**Mus musculus Smarca2 (SWI/SNF-related matrix-associated actin-dependent regulator of chromatin subfamily A member 2)**

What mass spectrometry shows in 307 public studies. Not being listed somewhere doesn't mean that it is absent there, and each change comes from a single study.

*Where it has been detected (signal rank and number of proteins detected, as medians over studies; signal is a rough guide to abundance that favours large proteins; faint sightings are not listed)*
forebrain; no. 830 of 7600 (1 study)
forebrain excitatory neurons; no. 730 of 4700 (1 study)
bone marrow inflammatory monocytes; no. 1000 of 6700 (1 study)
mini-oocytes; no. 1000 of 6000 (1 study)
cortical neurons (Mus musculus with West Nile virus); no. 930 of 4800 (1 study)
liver endothelial cells; no. 1100 of 4100 (1 study)
dentate gyrus granule cell layer; no. 1100 of 3700 (1 study)
cerebral microvessels; no. 890 of 2300 (1 study)
B cells; no. 1500 of 6000 (3 studies, 1300 to 1600)
glomeruli; no. 1900 of 9700 (1 study)
microglia; no. 1600 of 6300 (7 studies, 1500 to 3900)
glomerular endothelial cells; no. 1300 of 4000 (1 study)
mesangial cells; no. 1200 of 3500 (1 study)
retina; no. 1400 of 4500 (11 studies, middle half 1200 to 1900)
glomerulus; no. 1700 of 6300 (3 studies, 1700 to 2300)
inhibitory forebrain neurons; no. 1300 of 3800 (1 study)
cortical neurons; no. 1700 of 5800 (6 studies, 670 to 3200)
colon (Mus musculus with Citrobacter rodentium); no. 1500 of 4700 (1 study)
NSC-34 cells; no. 1800 of 6300 (1 study)
kidney glomerulus; no. 2200 of 8800 (1 study)
naive CD4+ T cells; no. 1400 of 3500 (4 studies, 700 to 1800)
γδT17 cells; no. 1900 of 6100 (1 study)
spleen B cells; no. 1900 of 5900 (2 studies, 1700 to 2100)
neural retina; no. 2000 of 6200 (2 studies, 1200 to 2700)
ovary; no. 2100 of 6900 (2 studies, 1300 to 2800)
full-grown oocytes; no. 1600 of 4200 (1 study)
cerebellum; no. 2000 of 5500 (9 studies, middle half 1300 to 2000)
naive CD8+ T cells; no. 1800 of 4700 (2 studies, 1800 to 1900)
hematopoietic progenitor cells; no. 2200 of 6600 (1 study)
T cells; no. 2100 of 6100 (3 studies, 1400 to 4300)
dorsal root ganglion; no. 2200 of 6600 (2 studies, 1800 to 2700)
leukemia stem cells; no. 2200 of 6100 (2 studies, 1300 to 3000)
brain endothelial cells; no. 2100 of 5500 (3 studies, 1800 to 3100)
Th2 cells; no. 2400 of 7200 (2 studies, 1200 to 3500)
thalamus; no. 2600 of 8800 (1 study)
alveolar type 2 cells; no. 1700 of 3700 (1 study)
mast cells; no. 2300 of 6600 (1 study)
lineage-negative bone marrow cells; no. 1800 of 4000 (1 study)
hippocampal CA pyramidal cell layer; no. 1800 of 3800 (1 study)
corpus callosum; no. 1900 of 4500 (1 study)
cortical astrocytes; no. 2300 of 6500 (1 study)
embryonic cerebral cortex; no. 2300 of 6200 (2 studies, 1700 to 2900)
lung; no. 2300 of 6400 (12 studies, middle half 2000 to 2600)
peritoneal mast cells; no. 2000 of 4700 (1 study)
liver sinusoidal endothelial cells; no. 2400 of 6500 (1 study)
cortical GFP-negative cells; no. 1900 of 3900 (2 studies, 1600 to 2100)
induced regulatory T cells; no. 1800 of 3800 (1 study)
podocytes; no. 2200 of 5500 (2 studies, 1300 to 3200)
cerebral cortex; no. 2500 of 6600 (9 studies, middle half 2100 to 2900)
striatum; no. 2400 of 6100 (6 studies, 1100 to 3400)
peritoneal exudate cells; no. 2100 of 4700 (1 study)
spleen; no. 2600 of 7000 (10 studies, middle half 2000 to 3500)
spinal cord stem cell cultures; no. 2200 of 4900 (1 study)
round spermatids; no. 2400 of 6100 (2 studies)
intestinal crypts; no. 1900 of 3800 (2 studies, 1800 to 2000)
blood basophils; no. 1900 of 3700 (1 study)
nucleus accumbens; no. 2300 of 5400 (1 study)
astrocytes; no. 2600 of 6800 (2 studies, 2500 to 2700)
skin fibroblasts; no. 2300 of 5400 (1 study)
hypothalamus; no. 2600 of 6700 (4 studies, 1700 to 3200)
embryo head; no. 2800 of 7400 (1 study)
natural killer cells; no. 2200 of 4600 (1 study)
bone marrow neutrophils; no. 2100 of 4200 (1 study)
preMegE bone marrow progenitors; no. 2100 of 4200 (1 study)
activated CD4+ T cells; no. 2200 of 4600 (2 studies, 2000 to 2400)
heart; no. 2400 of 5400 (4 studies, 1500 to 3800)
CD8+ T cells; no. 2700 of 6800 (8 studies, middle half 2000 to 3600)
marginal zone B cells; no. 2300 of 4900 (1 study)
splenic marginal zone B cells; no. 2300 of 4900 (1 study)
MH22a cells; no. 2700 of 6300 (1 study)
N9 microglia; no. 2700 of 6300 (1 study)
colon epithelium (Mus musculus with Citrobacter rodentium); no. 2700 of 6300 (1 study)
fetal liver HSPCs; no. 2100 of 3800 (1 study)
aortic root; no. 1700 of 2400 (1 study)
thymus; no. 3100 of 7900 (2 studies, 1500 to 4600)
midbrain; no. 2500 of 5100 (1 study)
pancreas; no. 3000 of 7400 (2 studies, 2400 to 3600)
CD4+ T cells; no. 2900 of 7100 (7 studies, 730 to 4200)
activated B cells; no. 3100 of 7800 (2 studies, 2800 to 3400)
prefrontal cortex; no. 2800 of 6200 (3 studies, 2400 to 3700)
Y1 cells; no. 2100 of 3400 (1 study)
lung fibroblasts; no. 3000 of 7100 (1 study)
brain; no. 2700 of 6000 (25 studies, middle half 2300 to 3800)
hepatocytes; no. 2900 of 6600 (3 studies, 1500 to 4000)
thoracic aorta; no. 3200 of 7900 (1 study)
hippocampus; no. 2800 of 6000 (17 studies, middle half 2000 to 3500)
visceral adipose tissue; no. 2900 of 6400 (2 studies, 2300 to 3500)
epididymal white adipose tissue; no. 2800 of 6200 (3 studies, 2000 to 4000)
late 2-cell embryo; no. 2600 of 5200 (2 studies, 2100 to 3200)
cardiac outflow tract; no. 2900 of 6200 (1 study)
fibroblasts; no. 3300 of 7900 (1 study)
oocytes; no. 2500 of 4700 (2 studies, 2000 to 3100)
MII oocytes; no. 2700 of 5200 (2 studies, 2100 to 3400)
hippocampal neurons; no. 3200 of 7300 (2 studies, 2800 to 3600)
immortalized bone marrow-derived macrophages; no. 3000 of 6300 (1 study)
kidney; no. 2900 of 5800 (14 studies, middle half 2400 to 3200)
late 1-cell embryo; no. 2800 of 5200 (2 studies, 2200 to 3300)
gonadal adipose tissue; no. 3100 of 6400 (1 study)
hepatoma cells; no. 3600 of 8600 (1 study)
subcutaneous white adipose tissue; no. 3000 of 6100 (3 studies, 1400 to 3400)
testis; no. 3000 of 6200 (6 studies, 1200 to 4600)
small intestine; no. 2800 of 5200 (1 study)
jejunum; no. 3400 of 7600 (2 studies, 2900 to 3900)
circle of Willis; no. 2500 of 4000 (1 study)
sciatic nerve; no. 3100 of 6400 (3 studies, 3000 to 3800)
primary neurons; no. 3800 of 9200 (1 study)
aorta; no. 2700 of 4600 (2 studies, 2400 to 3000)
subcutaneous adipose tissue; no. 3700 of 8700 (1 study)
lung neutrophils; no. 2600 of 4200 (1 study)
kidney tubules; no. 3100 of 6100 (2 studies, 2400 to 3900)
colon epithelial cells; no. 3400 of 7300 (2 studies, 2400 to 4500)
stomach; no. 3600 of 7700 (3 studies, 3000 to 4100)
liver; no. 3100 of 5700 (40 studies, middle half 2300 to 3600)
quadriceps muscle; no. 2600 of 4000 (1 study)
dentate gyrus; no. 2900 of 4700 (1 study)
spermatogonia; no. 3600 of 7300 (1 study)
colon; no. 4000 of 8800 (3 studies, 2100 to 5300)
cortical cultures; no. 2800 of 4200 (1 study)
pancreatic islets; no. 3600 of 7200 (4 studies, 2900 to 3800)
nucleus pulposus; no. 2800 of 4300 (1 study)
spinal cord macrophages; no. 4000 of 8400 (1 study)
intestine; no. 3900 of 7800 (2 studies, 3100 to 4700)
bone marrow; no. 3800 of 7600 (2 studies, 3100 to 4600)
blood myeloid cells; no. 3400 of 6000 (1 study)
cortical cultures (Mus musculus with Human alphaherpesvirus 1); no. 2800 of 4100 (1 study)
bone marrow-derived macrophages; no. 3800 of 7200 (2 studies)
splenic red pulp macrophages; no. 3600 of 6400 (1 study)
cardiomyocytes; no. 3400 of 5800 (2 studies, 3300 to 3500)
calvaria; no. 3000 of 4600 (1 study)
bone marrow monocytes; no. 3000 of 4200 (1 study)
MutuDC cells; no. 3700 of 6400 (1 study)
NIH-3T3 cells; no. 3500 of 5700 (1 study)
cultured hippocampal neurons; no. 3100 of 4400 (1 study)
large intestine; no. 4000 of 7300 (1 study)
IMG microglial cells; no. 4200 of 8100 (1 study)
lymph node T cells; no. 3900 of 7000 (1 study)
cortex; no. 3800 of 6700 (1 study)
Hepa 1-6 cells; no. 4200 of 7800 (1 study)
skeletal muscle; no. 4200 of 7500 (2 studies, 3300 to 5000)
J774A.1 cells; no. 3800 of 5900 (1 study)
brown adipose tissue; no. 3800 of 6000 (3 studies, 3200 to 4100)
somites; no. 4500 of 7800 (1 study)
anterior presomitic mesoderm; no. 4500 of 7800 (1 study)
gonadal white adipocytes; no. 4600 of 7600 (1 study)
RAW264.7 cells; no. 4100 of 6200 (1 study)
Th17 cells; no. 4100 of 6000 (1 study)
spermatocytes; no. 4400 of 7000 (1 study)
peritoneal macrophages; no. 4400 of 6800 (1 study)
posterior presomitic mesoderm; no. 4700 of 7800 (1 study)
embryonic fibroblasts; no. 4500 of 7100 (4 studies, 1800 to 5000)
diaphragm; no. 4200 of 6100 (1 study)
cultured microglia; no. 4500 of 7000 (1 study)
adipose tissue; no. 4400 of 6500 (1 study)
forearm bone; no. 4400 of 6400 (1 study)
blood progenitor cells; no. 5700 of 8300 (1 study)

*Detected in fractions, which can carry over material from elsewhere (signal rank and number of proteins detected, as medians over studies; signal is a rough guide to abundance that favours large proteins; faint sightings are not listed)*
forebrain excitatory neurons, nucleus; no. 78 of 2100 (1 study)
brain, pericentric heterochromatin; no. 300 of 2800 (1 study)
liver, pericentric heterochromatin; no. 450 of 2100 (1 study)
brain, nucleus; no. 800 of 3100 (1 study)

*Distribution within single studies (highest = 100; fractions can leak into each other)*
brain pericentric heterochromatin 100, liver pericentric heterochromatin 45, brain nucleus 13, liver nucleus 9
microglia 100, cultured microglia 7, BV-2 cells 2
kidney 100, lung 94, brain 81, spleen 79, down to large intestine 44
fractions of neural stem cells: nucleus 100, whole 21, cytosol 8
cerebellum 100, frontal cortex 53, hippocampus 52, olfactory bulb 51, down to striatum 47

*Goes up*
rapamycin vs no rapamycin, both with anti-IgM + anti-CD40 + IL-4, in primary B cells from mouse lymph nodes, activated in culture: 1.9x (n=3)
MYCi361 vs untreated, both activated, in primary B cells from mouse lymph nodes: 1.8x (n=3)
DSS colitis day 80 vs healthy, in decellularized extracellular matrix of colon from mice: 2.2x (n=5)
day 3 vs day 0 of reprogramming, wild-type, in mouse embryonic fibroblasts and early iPSC colonies during reprogramming with Yamanaka factors: quantified only in WT day 3 (n=3)
tirapazamine-resistant subline (kept in 5 µM tirapazamine) vs parental line, in mouse MH22a hepatoma cells: 1.4x (n=3)
4F mini-oocytes (day 21) vs in vivo fully grown oocytes, in oocyte-like cells (mini-oocytes) induced in culture from mouse embryonic stem cells vs fully grown oocytes collected from ovaries of mice: 2.6x (n=3)
E15.5 vs E14, in neocortex lysate of CD-1 mice: 2.6x (n=3)
early diplotene vs late pachytene spermatocytes, in sorted male germ cells from mouse testis: 2.8x (n=3)
Mov10l1 conditional knockout vs littermate control, in testes of adult mice: 1.8x (n=5)

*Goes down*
LPS + IL-4 stimulation vs naive, in primary B cells from mouse lymph nodes, activated in culture: 5.1x (n=3)
activated vs naive, in primary B cells from mouse lymph nodes: 5.6x (n=3)
LPS and IL-4 (24 h) vs naive, in CD19+ B cells sorted from lymph nodes of adult C57BL/6 mice: 3x (n=3)
TLR9 ligand added vs none, in wild-type B cells stimulated with anti-IgM and anti-CD40, in splenic CD23+ B cells from mice, purified and stimulated in vitro: 1.3x (n=4)
TLR9 ligand added vs none, in Rock1 knockout B cells stimulated with anti-IgM and anti-CD40, in splenic CD23+ B cells from mice, purified and stimulated in vitro: 1.4x (n=4)
anti-CD40 (40 h) vs naive, in B cells purified from lymph nodes of adult C57BL/6 mice: 1.6x (n=3)
anti-CD40 + IL-4 (40 h) vs naive, in B cells purified from lymph nodes of adult C57BL/6 mice: 2.7x (n=3)
anti-IgM (40 h) vs naive, in B cells purified from lymph nodes of adult C57BL/6 mice: 2.6x (n=3)
anti-IgM + anti-CD40 (40 h) vs naive, in B cells purified from lymph nodes of adult C57BL/6 mice: 3x (n=3); this study has 2 more such comparisons
chronic inflammation vs control, in CD11b-low precursors, in Ly6C-high CD11b-low monocytes (homeostatic osteoclast precursors) sorted from bone marrow of mice: 1.7x (n=4)
CD3/CD28 activation for 24 h vs non-stimulated, empty vector, in primary CD4+ T cells from mice transduced with an empty vector: 1.7x (n=4)
CD3/CD28 activation for 48 h vs non-stimulated, empty vector, in primary CD4+ T cells from mice transduced with an empty vector: 2.6x (n=4)
CD3/CD28 stimulation for 48 h vs not stimulated, Foxk1 knockout, in CD8+ T cells from wild-type mice: 5.2x (n=4)
LPS (24 h) vs untreated, in wild type cells, in immortalized adult-derived mouse microglial (IMG) cells: 1.7x (n=3)
AML1-ETO-driven vs MLL-AF9-driven leukemia, in leukemia stem cell-enriched GFP+Kit+ bone marrow cells from mice transplanted with LSK cells transduced with an oncogene: 2.7x (n=4)
hepatocyte Tsc1 knockout with RagA GTP vs wild type, in livers of adult female mice after 24 h fasting: 1.4x (n=4)
IL-4 and IL-33 vs untreated, in cultured primary mouse mast cells: 1.6x (n=4)
IgE, IL-4 and IL-33 vs untreated, in cultured primary mouse mast cells: 2x (n=4)
TUT4/7 inhibitor 2266 vs DMSO vehicle, in Meis1/Hoxa9-transformed mouse leukemic cells: 2x (n=4)
24 h activation with anti-CD3/CD28 vs resting, young mice, in naive CD4+ T cells purified from spleens of mice: 2.2x (n=3)
24 h 2D culture of primary hepatocytes vs whole liver, in primary hepatocytes isolated from liver of adult male C57BL/6NTac mice and 2D-cultured vs liver of adult male C57BL/6NTac mice: 2x (n=8)
IFN-γ and LPS (24 h) vs untreated, in mouse RAW264.7 macrophage cell line: 6.6x (n=3, technical repeats)

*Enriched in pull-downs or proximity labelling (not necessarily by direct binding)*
poly-dG pull-down vs poly-dA pull-down, in biotin-poly-dG (15-mer) pull-downs from brain lysate of 16-week-old C57BL/6J mice vs biotin-poly-dA (15-mer) pull-downs from brain lysate of 16-week-old C57BL/6J mice: 19x (n=2)
MECP2 BioID pull-down vs luciferase BioID control, in BioID streptavidin pull-downs from cultured mouse cortical neurons: 3.6x (n=3)
HA ribosome pull-down vs control without HA, after transverse aortic constriction, in TRAP eluates from hearts of RiboTag mice: 2.6x (n=4)
GR ChIP vs IgG ChIP, high-fat diet, in anti-GR chromatin pull-downs from liver of mice on a high-fat diet vs anti-IgG chromatin pull-downs from liver of mice on a high-fat diet: quantified only in HF GR (n=3)
Foxl2 ChIP-SICAP vs no-antibody control, in ovaries of adult mice, chromatin pull-downs: quantified only in Foxl2 ChIP (n=2)

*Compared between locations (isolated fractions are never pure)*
brain capillary fraction vs whole brain lysate, in Mus musculus: 2.7x higher (n=4)
cerebellum vs frontal cortex, in Mus musculus: 1.8x higher (n=8)
GFP-positive interneurons vs GFP-negative cells, both sham, in Mus musculus: 2.1x lower (n=6)
dentate gyrus granule cells vs CA pyramidal cells, in Mus musculus: 2.2x higher (n=2)
liver vs brain, in Mus musculus: 1.4x lower (n=2)
nucleus vs whole cell input, in mouse neural stem cells: 4.8x higher (n=4)
nucleus vs cytosol, in mouse neural stem cells: 12x higher (n=4)
preCFU-E vs preMegE, both wild type, in Mus musculus: 2.2x lower (n=3)
outer nuclear layer vs photoreceptor segments, in control mice, in Mus musculus: 2.2x higher (n=6)

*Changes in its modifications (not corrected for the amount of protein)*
S1382 phosphorylation (Q6DIC0): JAK2 V617F vs wild-type JAK2, both untreated, in mouse Ba/F3 pro-B cells expressing JAK2: 1.5x lower (n=4)
S1382 phosphorylation (Q6DIC0): quizartinib (24 h) vs untreated, in mouse Ba/F3 cells expressing FLT3-ITD with the insertion in the juxtamembrane domain: 1.9x higher (n=4)
S1499 and/or S1503 phosphorylation (Q6DIC0): 32 °C vs 37 °C, both in 350 mOsm/l medium, in quiescent primary lung fibroblasts from mice, grown to confluence in culture: 1.4x higher (n=2)
S1559 phosphorylation (Q6DIC0): 32 °C vs 37 °C, both in 350 mOsm/l medium, in quiescent primary lung fibroblasts from mice, grown to confluence in culture: 2.1x higher (n=2)
S166 phosphorylation (Q6DIC0): chronic insulin vs untreated, both insulin-stimulated, in mouse 3T3-L1 adipocytes differentiated in culture: 1.9x lower (n=4)
S166 phosphorylation (Q6DIC0): TNF vs untreated, both insulin-stimulated, in mouse 3T3-L1 adipocytes differentiated in culture: 1.6x lower (n=4)
S592 phosphorylation (Q6DIC0): quizartinib (24 h) vs untreated, in mouse Ba/F3 cells expressing FLT3-ITD with the insertion in the juxtamembrane domain: 2.9x higher (n=4)
S593 phosphorylation (Q6DIC0): ruxolitinib and EPO vs EPO alone, wild-type JAK2, in mouse Ba/F3 pro-B cells expressing JAK2: 1.9x higher (n=4)
S596 phosphorylation (Q6DIC0): ruxolitinib and EPO vs EPO alone, wild-type JAK2, in mouse Ba/F3 pro-B cells expressing JAK2: 1.7x higher (n=4)